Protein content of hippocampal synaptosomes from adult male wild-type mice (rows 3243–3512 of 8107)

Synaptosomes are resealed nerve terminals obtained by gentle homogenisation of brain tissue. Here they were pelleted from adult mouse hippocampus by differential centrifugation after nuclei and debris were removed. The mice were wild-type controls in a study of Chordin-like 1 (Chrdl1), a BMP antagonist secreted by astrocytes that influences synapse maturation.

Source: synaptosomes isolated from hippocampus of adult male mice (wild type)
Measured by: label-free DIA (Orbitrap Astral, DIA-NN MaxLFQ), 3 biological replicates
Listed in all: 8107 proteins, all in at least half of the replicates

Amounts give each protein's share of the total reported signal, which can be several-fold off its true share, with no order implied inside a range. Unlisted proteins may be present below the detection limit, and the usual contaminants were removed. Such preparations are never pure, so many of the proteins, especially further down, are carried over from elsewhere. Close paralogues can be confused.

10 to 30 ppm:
Aamdc, Mth938 domain-containing protein [Q8R0P4] [annotated in: cytoplasm]
Abcf2, ATP-binding cassette sub-family F member 2 [Q99LE6]
Acot1, Acyl-coenzyme A thioesterase 1 [O55137] [annotated in: cytoplasm and cytosol]
Acp2, Lysosomal acid phosphatase [P24638] [annotated in: lysosome]
Adhfe1, Hydroxyacid-oxoacid transhydrogenase, mitochondrial [Q8R0N6] [annotated in: mitochondrion]
Adrm1, Proteasomal ubiquitin receptor ADRM1 [Q9JKV1] [annotated in: cytoplasm and nucleus]
Ago2, Protein argonaute-2 [Q8CJG0] [annotated in: cytoplasm and p-body]
Agpat4, 1-acyl-sn-glycerol-3-phosphate acyltransferase delta [Q8K4X7] [annotated in: endoplasmic reticulum]
Aip, AH receptor-interacting protein [O08915] [annotated in: cytoplasm]
Als2, Alsin [Q920R0]
Amigo1, Amphoterin-induced protein 1 [Q80ZD8] [annotated in: cell membrane and perikaryon]
Ampd3, AMP deaminase 3 [O08739]
Ap3b1, AP-3 complex subunit beta-1 [Q9Z1T1] [annotated in: cytoplasmic vesicle and clathrin-coated vesicle membrane]
Apba1, Amyloid-beta A4 precursor protein-binding family A member 1 [B2RUJ5] [annotated in: cytoplasm and perinuclear region]
Apba2, Amyloid-beta A4 precursor protein-binding family A member 2 [P98084]
Apbb1, Amyloid beta precursor protein binding family B member 1 [Q9QXJ1] [annotated in: cell membrane and cytoplasm]
Api5, Apoptosis inhibitor 5 [O35841] [annotated in: nucleus and cytoplasm]
Aprt, Adenine phosphoribosyltransferase [P08030] [annotated in: cytoplasm]
Arfip1, Arfaptin-1 [G5E8V9] [annotated in: Golgi]
Arhgap23, Rho GTPase-activating protein 23 [Q69ZH9]
Arhgef4, Rho guanine nucleotide exchange factor 4 [Q7TNR9] [annotated in: cytoplasm]
Arih2, E3 ubiquitin-protein ligase ARIH2 [Q9Z1K6] [annotated in: nucleus and cytoplasm]
Armc8, Armadillo repeat-containing protein 8 [Q9DBR3] [annotated in: nucleus and cytoplasm]
Arpin, Arpin [Q9D0A3] [annotated in: cell projection and lamellipodium]
Asap2, Arf-GAP with SH3 domain, ANK repeat and PH domain-containing protein 2 [Q7SIG6] [annotated in: cytoplasm and Golgi]
Asns, Asparagine synthetase [glutamine-hydrolyzing] [Q61024]
Atat1, Alpha-tubulin N-acetyltransferase 1 [Q8K341] [annotated in: cytoplasm and membrane]
Ate1, Arginyl-tRNA--protein transferase 1 [Q9Z2A5] [annotated in: nucleus and cytoplasm]
Atg16l1, Autophagy-related protein 16-1 [Q8C0J2] [annotated in: cytoplasm and preautophagosomal structure membrane]
Babam1, BRISC and BRCA1-A complex member 1 [Q3UI43] [annotated in: cytoplasm and nucleus]
Babam2, BRISC and BRCA1-A complex member 2 [Q8K3W0] [annotated in: cytoplasm and nucleus]
Birc6, Dual E2 ubiquitin-conjugating enzyme/E3 ubiquitin-protein ligase BIRC6 [O88738] [annotated in: Golgi and endosome]
Btf3, Transcription factor BTF3 [Q64152] [annotated in: cytoplasm and nucleus]
Camsap3, Calmodulin-regulated spectrin-associated protein 3 [Q80VC9] [annotated in: cytoplasm and cytoskeleton]
Cars2, Probable cysteine--tRNA ligase, mitochondrial [Q8BYM8] [annotated in: mitochondrion]
Casp3, Caspase-3 [P70677] [annotated in: cytoplasm]
Cc2d1b, Coiled-coil and C2 domain-containing protein 1B [Q8BRN9] [annotated in: nucleus]
Ccdc124, Coiled-coil domain-containing protein 124 [Q9D8X2] [annotated in: cytoplasm and cytoskeleton]
Ccdc136, Coiled-coil domain-containing protein 136 [Q3TVA9] [annotated in: cytoplasmic vesicle and secretory vesicle]
Ccdc93, Coiled-coil domain-containing protein 93 [Q7TQK5] [annotated in: early endosome]
Cdk17, Cyclin-dependent kinase 17 [Q8K0D0]
Cers6, Ceramide synthase 6 [Q8C172] [annotated in: endoplasmic reticulum]
Chm, Rab proteins geranylgeranyltransferase component A 1 [Q9QXG2] [annotated in: cytoplasm and cytosol]
Chmp7, Charged multivesicular body protein 7 [Q8R1T1] [annotated in: cytoplasm and nucleus]
Ciapin1, Anamorsin [Q8WTY4] [annotated in: cytoplasm and nucleus]
Cimap1b, Ciliary microtubule associated protein 1B [Q5M8M2] [annotated in: cell projection and cilium]
Clec2l, C-type lectin domain family 2 member L [P0C7M9] [annotated in: membrane]
Clmn, Calmin [Q8C5W0] [annotated in: membrane and cytoplasm]
Cmas, N-acylneuraminate cytidylyltransferase [Q99KK2] [annotated in: nucleus]
Cntnap5a, Contactin-associated protein like 5-1 [Q0V8T9] [annotated in: membrane]
Coa3, Cytochrome c oxidase assembly factor 3 homolog, mitochondrial [Q9D2R6] [annotated in: mitochondrion]
Cope, Coatomer subunit epsilon [O89079] [annotated in: cytoplasm and Golgi]
Cops7b, COP9 signalosome complex subunit 7b [Q8BV13] [annotated in: cytoplasm and nucleus]
Coro2a, Coronin-2A [Q8C0P5]
Cpped1, Serine/threonine-protein phosphatase CPPED1 [Q8BFS6] [annotated in: cytoplasm]
Cpsf7, Cleavage and polyadenylation specificity factor subunit 7 [Q8BTV2] [annotated in: nucleus and cytoplasm]
Cr1l, Complement component receptor 1-like protein [Q64735] [annotated in: membrane]
Crbn, Protein cereblon [Q8C7D2] [annotated in: cytoplasm and nucleus]
Cuta, Protein CutA [Q9CQ89]
Cyp7b1, Cytochrome P450 7B1 [Q60991] [annotated in: endoplasmic reticulum and microsome membrane]
Daam2, Disheveled-associated activator of morphogenesis 2 [Q80U19]
Daglb, Diacylglycerol lipase-beta [Q91WC9] [annotated in: cell membrane]
Dcaf7, DDB1- and CUL4-associated factor 7 [P61963] [annotated in: cytoplasm and nucleus]
Dcun1d1, DCN1-like protein 1 [Q9QZ73] [annotated in: nucleus and cytoplasm]
Ddc, Aromatic-L-amino-acid decarboxylase [O88533]
Ddhd2, Triacylglycerol hydrolase DDHD2 [Q80Y98] [annotated in: cytoplasm and cytosol]
Ddx42, ATP-dependent RNA helicase DDX42 [Q810A7] [annotated in: cytoplasm and nucleus]
Ddx46, Probable ATP-dependent RNA helicase DDX46 [Q569Z5] [annotated in: nucleus and cajal body]
Dennd5b, DENN domain-containing protein 5B [A2RSQ0] [annotated in: membrane]
Deptor, DEP domain-containing mTOR-interacting protein [Q570Y9] [annotated in: lysosome]
Dhx15, ATP-dependent RNA helicase DHX15 [O35286] [annotated in: nucleus and nucleolus]
Dnajb1, DnaJ homolog subfamily B member 1 [Q9QYJ3] [annotated in: cytoplasm and nucleus]
Dnajc13
Dock5, Dedicator of cytokinesis protein 5 [B2RY04] [annotated in: cytoplasm and cell membrane]
Ebag9, Receptor-binding cancer antigen expressed on SiSo cells [Q9D0V7] [annotated in: Golgi]
Eif1ax, Eukaryotic translation initiation factor 1A, X-chromosomal [Q8BMJ3] [annotated in: cytoplasm]
Enpp5, Ectonucleotide pyrophosphatase/phosphodiesterase family member 5 [Q9EQG7] [annotated in: secreted and membrane]
Eps8, Epidermal growth factor receptor kinase substrate 8 [Q08509] [annotated in: cytoplasm and cell cortex]
Erbb4, Receptor tyrosine-protein kinase erbB-4 [Q61527] [annotated in: cell membrane and nucleus]
Erlin1, Erlin-1 [Q91X78] [annotated in: endoplasmic reticulum]
Etnk1, Ethanolamine kinase 1 [Q9D4V0] [annotated in: cytoplasm]
F8a1, 40-kDa huntingtin-associated protein [Q00558] [annotated in: cytoplasm and nucleus]
Fam234b, Protein FAM234B [Q8BYI8] [annotated in: membrane and Golgi]
Fam3c, Protein FAM3C [Q91VU0] [annotated in: secreted and cytoplasmic vesicle]
Fam81a, Protein FAM81A [Q3UXZ6] [annotated in: postsynaptic density and cytoplasm]
Fhip2b, FHF complex subunit HOOK-interacting protein 2B [Q80YR2]
Flad1, FAD synthase [Q8R123] [annotated in: cytoplasm]
Flii, Protein flightless-1 homolog [Q9JJ28] [annotated in: nucleus and cytoplasm]
Fnbp1, Formin-binding protein 1 [Q80TY0] [annotated in: cytoplasm and cytoskeleton]
Frmd4a, FERM domain-containing protein 4A [Q8BIE6] [annotated in: cytoplasm and cytoskeleton]
G3bp1, Ras GTPase-activating protein-binding protein 1 [P97855] [annotated in: cytoplasm and cytosol]
Gabra4, Gamma-aminobutyric acid receptor subunit alpha-4 [Q9D6F4] [annotated in: cell membrane and postsynaptic cell membrane]
Galk1, Galactokinase [Q9R0N0]
Galnt1, Polypeptide N-acetylgalactosaminyltransferase 1 [O08912] [annotated in: Golgi and secreted]
Gbf1, Golgi-specific brefeldin A-resistance guanine nucleotide exchange factor 1 [Q6DFZ1] [annotated in: Golgi and endoplasmic reticulum]
Gcn1, Stalled ribosome sensor GCN1 [E9PVA8] [annotated in: cytoplasm]
Gfm2, Ribosome-releasing factor 2, mitochondrial [Q8R2Q4] [annotated in: mitochondrion]
Gga1, ADP-ribosylation factor-binding protein GGA1 [Q8R0H9] [annotated in: Golgi and endosome membrane]
Gipc1, PDZ domain-containing protein GIPC1 [Q9Z0G0] [annotated in: cytoplasm and membrane]
Gls2, Glutaminase liver isoform, mitochondrial [Q571F8] [annotated in: mitochondrion]
Gmppa, Mannose-1-phosphate guanylyltransferase regulatory subunit alpha [Q922H4] [annotated in: cytoplasm]
Gpsm1, G-protein-signaling modulator 1 [Q6IR34] [annotated in: cytoplasm and cytosol]
Grcc10, Protein C10 [O35127] [annotated in: cytoplasm]
Grk6, G protein-coupled receptor kinase 6 [O70293] [annotated in: membrane]
Grsf1, G-rich sequence factor 1 [Q8C5Q4] [annotated in: mitochondrion]
Gys1, Glycogen [starch] synthase, muscle [Q9Z1E4]
Hdac11, Histone deacetylase 11 [Q91WA3] [annotated in: nucleus]
Hdgfl2, Hepatoma-derived growth factor-related protein 2 [Q3UMU9] [annotated in: cytoplasm and nucleus]
Hip1, Huntingtin-interacting protein 1 [Q8VD75] [annotated in: cytoplasm and nucleus]
Hmgcs1, Hydroxymethylglutaryl-CoA synthase, cytoplasmic [Q8JZK9] [annotated in: cytoplasm]
Hnmt, Histamine N-methyltransferase [Q91VF2] [annotated in: cytoplasm]
Hnrnpul2, Heterogeneous nuclear ribonucleoprotein U-like protein 2 [Q00PI9] [annotated in: nucleus]
Hook3, Protein Hook homolog 3 [Q8BUK6] [annotated in: cytoplasm and cytoskeleton]
Hspa12b, Heat shock 70 kDa protein 12B [Q9CZJ2]
Inpp5f, Phosphatidylinositide phosphatase SAC2 [Q8CDA1] [annotated in: membrane and clathrin-coated pit]
Isca2, Iron-sulfur cluster assembly 2 homolog, mitochondrial [Q9DCB8] [annotated in: mitochondrion]
Katnb1, Katanin p80 WD40 repeat-containing subunit B1 [Q8BG40] [annotated in: cytoplasm and cytoskeleton]
Kcna6, Potassium voltage-gated channel subfamily A member 6 [Q61923] [annotated in: cell membrane]
Kcnb1, Potassium voltage-gated channel subfamily B member 1 [Q03717] [annotated in: cell membrane and perikaryon]
Kcnd3, A-type voltage-gated potassium channel KCND3 [Q9Z0V1] [annotated in: cell membrane and sarcolemma]
Kcnip3
Kcnk1, Potassium channel subfamily K member 1 [O08581] [annotated in: cell membrane and recycling endosome]
Kcnn3, Small conductance calcium-activated potassium channel protein 3 [P58391] [annotated in: cell membrane and cytoplasm]
Kif3c, Kinesin-like protein KIF3C [O35066] [annotated in: cytoplasm and cytoskeleton]
Kif5a, Kinesin heavy chain isoform 5A [P33175] [annotated in: cytoplasm and perinuclear region]
Klhl22, Kelch-like protein 22 [Q99JN2] [annotated in: cytoplasm and cytosol]
Larp1, La-related protein 1 [Q6ZQ58] [annotated in: cytoplasm and cytoplasmic granule]
Lclat1, Lysocardiolipin acyltransferase 1 [Q3UN02] [annotated in: endoplasmic reticulum]
Lgals1, Galectin-1 [P16045] [annotated in: secreted and extracellular space]
Limd2, LIM domain-containing protein 2 [Q8BGB5] [annotated in: cytoplasm and nucleus]
Lpcat4, Lysophospholipid acyltransferase LPCAT4 [Q6NVG1] [annotated in: endoplasmic reticulum]
Lrfn4, Leucine-rich repeat and fibronectin type-III domain-containing protein 4 [Q80XU8] [annotated in: membrane]
Lrp1b, Low-density lipoprotein receptor-related protein 1B [Q9JI18] [annotated in: membrane]
Lrrc40, Leucine-rich repeat-containing protein 40 [Q9CRC8]
Lrrc8c, Volume-regulated anion channel subunit LRRC8C [Q8R502] [annotated in: cell membrane and endoplasmic reticulum]
Lyplal1, Lysophospholipase-like protein 1 [Q3UFF7] [annotated in: cytoplasm and cytosol]
Lysmd2, LysM and putative peptidoglycan-binding domain-containing protein 2 [Q9D7V2]
Man2c1, Alpha-mannosidase 2C1 [Q91W89] [annotated in: cytoplasm]
Mbnl2, Muscleblind-like protein 2 [Q8C181] [annotated in: nucleus and cytoplasm]
Mdga2, MAM domain-containing glycosylphosphatidylinositol anchor protein 2 [P60755] [annotated in: cell membrane]
Meak7, MTOR-associated protein MEAK7 [Q8K0P3] [annotated in: membrane and cytoplasm]
Metap2, Methionine aminopeptidase 2 [O08663] [annotated in: cytoplasm]
Mfsd6, Major facilitator superfamily domain-containing protein 6 [Q8CBH5] [annotated in: membrane]
Mgrn1, E3 ubiquitin-protein ligase MGRN1 [Q9D074] [annotated in: early endosome and cytoplasm]
Minpp1, Multiple inositol polyphosphate phosphatase 1 [Q9Z2L6] [annotated in: endoplasmic reticulum and secreted]
Mix23, Protein MIX23 [Q8R3Q6]
Mmaa, Methylmalonic aciduria type A homolog, mitochondrial [Q8C7H1] [annotated in: mitochondrion and cytoplasm]
Mrpl38, Large ribosomal subunit protein mL38 [Q8K2M0] [annotated in: mitochondrion]
Mrpl44, Large ribosomal subunit protein mL44 [Q9CY73] [annotated in: mitochondrion]
Mrpl45, Large ribosomal subunit protein mL45 [Q9D0Q7] [annotated in: mitochondrion]
Mrps15, Small ribosomal subunit protein uS15m [Q9DC71] [annotated in: mitochondrion]
Mrs2, Magnesium transporter MRS2 homolog, mitochondrial [Q5NCE8] [annotated in: mitochondrion]
Msi2, RNA-binding protein Musashi homolog 2 [Q920Q6] [annotated in: cytoplasm]
Msrb2, Methionine-R-sulfoxide reductase B2, mitochondrial [Q78J03] [annotated in: mitochondrion]
Mtcl1, Microtubule cross-linking factor 1 [Q3UHU5] [annotated in: lateral cell membrane and apical cell membrane]
Mtr, Methionine synthase [A6H5Y3] [annotated in: cytoplasm]
Myo5b, Unconventional myosin-Vb [P21271] [annotated in: cytoplasm]
Myrip, Rab effector MyRIP [Q8K3I4] [annotated in: cytoplasm and perinuclear region]
Nagk, N-acetyl-D-glucosamine kinase [Q9QZ08]
Ndufaf7, Protein arginine methyltransferase NDUFAF7, mitochondrial [Q9CWG8] [annotated in: mitochondrion]
Necab1, N-terminal EF-hand calcium-binding protein 1 [Q8BG18] [annotated in: cytoplasm]
Necap2, Adaptin ear-binding coat-associated protein 2 [Q9D1J1] [annotated in: cytoplasmic vesicle and clathrin-coated vesicle membrane]
Ngly1, Peptide-N(4)-(N-acetyl-beta-glucosaminyl)asparagine amidase [Q9JI78] [annotated in: cytoplasm]
Nme7, Nucleoside diphosphate kinase homolog 7 [Q9QXL8] [annotated in: cytoplasm and cytoskeleton]
Nmt2, Glycylpeptide N-tetradecanoyltransferase 2 [O70311] [annotated in: cytoplasm and membrane]
Nras, GTPase NRas [P08556] [annotated in: cell membrane and Golgi]
Nrbp1, Nuclear receptor-binding protein [Q99J45] [annotated in: cytoplasm and cell cortex]
Ntng2, Netrin-G2 [Q8R4F1] [annotated in: cell membrane]
Nubpl, Iron-sulfur cluster transfer protein NUBPL [Q9CWD8] [annotated in: mitochondrion]
Nudt12, NAD-capped RNA hydrolase NUDT12 [Q9DCN1] [annotated in: cytoplasm and peroxisome]
Oxsm, 3-oxoacyl-[acyl-carrier-protein] synthase, mitochondrial [Q9D404] [annotated in: mitochondrion]
Pacsin3, Protein kinase C and casein kinase II substrate protein 3 [Q99JB8] [annotated in: cytoplasm and cell membrane]
Padi2, Protein-arginine deiminase type-2 [Q08642] [annotated in: cytoplasm]
Pcdhga11
Pcna, Proliferating cell nuclear antigen [P17918] [annotated in: nucleus]
Pcsk2, Neuroendocrine convertase 2 [P21661] [annotated in: cytoplasmic vesicle and secretory vesicle]
Pde4b
Pde6d, Retinal rod rhodopsin-sensitive cGMP 3',5'-cyclic phosphodiesterase subunit delta [O55057] [annotated in: cytoplasm and cytosol]
Pdf, Peptide deformylase, mitochondrial [S4R2K0] [annotated in: mitochondrion]
Pdzd8, PDZ domain-containing protein 8 [B9EJ80] [annotated in: endoplasmic reticulum]
Pgm3, Phosphoacetylglucosamine mutase [Q9CYR6]
Phkb, Phosphorylase b kinase regulatory subunit beta [Q7TSH2] [annotated in: cell membrane]
Pikfyve, 1-phosphatidylinositol 3-phosphate 5-kinase [Q9Z1T6] [annotated in: endosome membrane and early endosome membrane]
Pld2, Phospholipase D2 [P97813] [annotated in: cell membrane]
Plxdc2, Plexin domain-containing protein 2 [Q9DC11] [annotated in: membrane]
Polg2, DNA polymerase subunit gamma-2 [Q9QZM2] [annotated in: mitochondrion]
Ppp1r11, E3 ubiquitin-protein ligase PPP1R11 [Q8K1L5]
Ppp1r16a, Protein phosphatase 1 regulatory subunit 16A [Q923M0] [annotated in: cell membrane]
Ppp1r2, Protein phosphatase inhibitor 2 [Q9DCL8]
Prkag1, 5'-AMP-activated protein kinase subunit gamma-1 [O54950]
Prr7, Proline-rich protein 7 [Q3V0I2] [annotated in: cell membrane and postsynaptic cell membrane]
Prrc2c, Protein PRRC2C [Q3TLH4] [annotated in: cytoplasm and stress granule]
Psip1, PC4 and SFRS1-interacting protein [Q99JF8] [annotated in: nucleus]
Psme3, Proteasome activator complex subunit 3 [P61290] [annotated in: nucleus and cytoplasm]
Ptprt, Receptor-type tyrosine-protein phosphatase T [Q99M80] [annotated in: membrane]
Rab26, Ras-related protein Rab-26 [Q504M8] [annotated in: cytoplasmic vesicle and secretory vesicle membrane]
Rasa3, Ras GTPase-activating protein 3 [Q60790]
Rbfox3, RNA binding protein fox-1 homolog 3 [Q8BIF2] [annotated in: nucleus and cytoplasm]
Rbsn, Rabenosyn-5 [Q80Y56] [annotated in: cell membrane and early endosome membrane]
Retreg2, Reticulophagy regulator 2 [Q6NS82] [annotated in: endoplasmic reticulum]
Romo1, Reactive oxygen species modulator 1 [P60603] [annotated in: mitochondrion]
Rps6ka2, Ribosomal protein S6 kinase alpha-2 [Q9WUT3] [annotated in: nucleus and cytoplasm]
Rps6kc1, Ribosomal protein S6 kinase delta-1 [Q8BLK9] [annotated in: cytoplasm and membrane]
Rtn4rl2, Reticulon-4 receptor-like 2 [Q7M6Z0] [annotated in: cell membrane and membrane raft]
Rundc3a, RUN domain-containing protein 3A [O08576]
Ryr3, Ryanodine receptor 3 [A2AGL3] [annotated in: sarcoplasmic reticulum membrane]
Sae1, SUMO-activating enzyme subunit 1 [Q9R1T2] [annotated in: nucleus]
Sarm1, NAD(+) hydrolase SARM1 [Q6PDS3] [annotated in: cytoplasm and cell projection]
Sash1, SAM and SH3 domain-containing protein 1 [P59808] [annotated in: cytoplasm]
Sbds, Ribosome maturation protein SBDS [P70122] [annotated in: cytoplasm and nucleus]
Scamp2, Secretory carrier-associated membrane protein 2 [Q9ERN0] [annotated in: Golgi and recycling endosome membrane]
Sdc4, Syndecan-4 [O35988] [annotated in: membrane and secreted]
Sec23b, Protein transport protein Sec23B [Q9D662] [annotated in: cytoplasmic vesicle and copii-coated vesicle membrane]
Serpina1d, Alpha-1-antitrypsin 1-4 [Q00897] [annotated in: secreted]
Serpine2, Glia-derived nexin [Q07235] [annotated in: secreted and extracellular space]
Serpini1, Neuroserpin [O35684] [annotated in: secreted and cytoplasmic vesicle]
Sfxn4, Sideroflexin-4 [Q925N1] [annotated in: mitochondrion]
Sidt1, SID1 transmembrane family member 1 [Q6AXF6] [annotated in: membrane]
Slc25a14, Brain mitochondrial carrier protein 1 [Q9Z2B2] [annotated in: mitochondrion]
Slc25a44, Solute carrier family 25 member 44 [Q8BGF9] [annotated in: mitochondrion]
Slc27a2, Long-chain fatty acid transport protein 2 [O35488] [annotated in: endoplasmic reticulum and peroxisome]
Slc39a6, Zinc transporter ZIP6 [Q8C145] [annotated in: cell membrane and cell projection]
Slco1c1, Solute carrier organic anion transporter family member 1C1 [Q9ERB5] [annotated in: cell membrane]
Smc1a, Structural maintenance of chromosomes protein 1A [Q9CU62] [annotated in: nucleus and chromosome]
Snf8, Vacuolar-sorting protein SNF8 [Q9CZ28] [annotated in: cytoplasm and endosome membrane]
Snrpb, Small nuclear ribonucleoprotein-associated protein B [P27048] [annotated in: cytoplasm and cytosol]
Snx18, Sorting nexin-18 [Q91ZR2] [annotated in: endomembrane system and endosome membrane]
Speg, Striated muscle-specific serine/threonine-protein kinase [Q62407] [annotated in: nucleus]
Sphk2, Sphingosine kinase 2 [Q9JIA7] [annotated in: lysosome and cytoplasm]
Spire1, Protein spire homolog 1 [Q52KF3] [annotated in: cytoplasm and cytoskeleton]
Srprb, Signal recognition particle receptor subunit beta [P47758] [annotated in: endoplasmic reticulum]
Ssb, Lupus La protein homolog [P32067] [annotated in: nucleus]
Ston2, Stonin-2 [Q8BZ60] [annotated in: cytoplasm and membrane]
Svip, Small VCP/p97-interacting protein [Q3UZP4] [annotated in: membrane and smooth endoplasmic reticulum membrane]
Syt5, Synaptotagmin-5 [Q9R0N5] [annotated in: cytoplasmic vesicle and secretory vesicle]
Taok2, Serine/threonine-protein kinase TAO2 [Q6ZQ29] [annotated in: cytoplasmic vesicle membrane and cytoplasm]
Tars2, Threonine--tRNA ligase, mitochondrial [Q3UQ84] [annotated in: mitochondrion]
Tcea1, Transcription elongation factor A protein 1 [P10711] [annotated in: nucleus]
Tenm3, Teneurin-3 [Q9WTS6] [annotated in: cell membrane and cell projection]
Tlnrd1, Talin rod domain-containing protein 1 [Q9ERE8]
Tm9sf1, Transmembrane 9 superfamily member 1 [Q9DBU0] [annotated in: lysosome and cytoplasmic vesicle]
Tm9sf4, Transmembrane 9 superfamily member 4 [Q8BH24] [annotated in: membrane and Golgi]
Tmem59l, Transmembrane protein 59-like [Q7TNI2] [annotated in: Golgi]
Tpd52, Tumor protein D52 [Q62393]
Trhde, Thyrotropin-releasing hormone-degrading ectoenzyme [Q8K093] [annotated in: membrane]
Trim28, Transcription intermediary factor 1-beta [Q62318] [annotated in: nucleus]
Trpv2, Transient receptor potential cation channel subfamily V member 2 [Q9WTR1] [annotated in: cell membrane and cytoplasm]
Tsc2, Tuberin [Q61037] [annotated in: lysosome and cytoplasm]
Tspan3, Tetraspanin-3 [Q9QY33] [annotated in: membrane]
Ttpal, Alpha-tocopherol transfer protein-like [Q9D3D0]
Ttyh2, Protein tweety homolog 2 [Q3TH73] [annotated in: cell membrane]
U2af1, Splicing factor U2AF 35 kDa subunit [Q9D883] [annotated in: nucleus]
Ubac2, Ubiquitin-associated domain-containing protein 2 [Q8R1K1] [annotated in: endoplasmic reticulum]
Ube2z, Ubiquitin-conjugating enzyme E2 Z [Q3UE37] [annotated in: cytoplasm and nucleus]
Ube4b, Ubiquitin conjugation factor E4 B [Q9ES00] [annotated in: cytoplasm and nucleus]
Ufl1, E3 UFM1-protein ligase 1 [Q8CCJ3] [annotated in: endoplasmic reticulum and cytoplasm]
Ugcg, Ceramide glucosyltransferase [O88693] [annotated in: Golgi]
Urod, Uroporphyrinogen decarboxylase [P70697] [annotated in: cytoplasm and cytosol]
Usp10, Ubiquitin carboxyl-terminal hydrolase 10 [P52479] [annotated in: cytoplasm and nucleus]
Vmp1, Vacuole membrane protein 1 [Q99KU0] [annotated in: endoplasmic reticulum and cell membrane]
Vps33b, Vacuolar protein sorting-associated protein 33B [P59016] [annotated in: late endosome membrane and lysosome]
Vps4b, Vacuolar protein sorting-associated protein 4B [P46467] [annotated in: late endosome membrane]
Vwa5a, von Willebrand factor A domain-containing protein 5A [Q99KC8]
Washc5, WASH complex subunit 5 [Q8C2E7] [annotated in: cytoplasm and cytosol]
Wdr77, Methylosome protein WDR77 [Q99J09] [annotated in: nucleus and cytoplasm]
Xpot, Exportin-T [Q9CRT8] [annotated in: nucleus and cytoplasm]
Ythdf2, YTH domain-containing family protein 2 [Q91YT7] [annotated in: cytoplasm and cytosol]
Zc3h7b
Znf365, Protein ZNF365 [Q8BG89] [annotated in: cytoplasm and cytoskeleton]
Zyg11b, Protein zyg-11 homolog B [Q3UFS0]